Glycine max GLYMA_16G153900, Superoxide dismutase

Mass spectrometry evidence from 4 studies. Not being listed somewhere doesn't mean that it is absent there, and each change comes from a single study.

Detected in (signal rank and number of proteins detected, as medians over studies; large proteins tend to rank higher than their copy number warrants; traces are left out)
- tempeh (microbial community with Glycine max)  rank 660 of 1100 (1 study)
- radicle  rank 1500 of 3100 (1 study)
- leaf  rank 2800 of 7200 (1 study)
- root  rank 3300 of 5500 (1 study)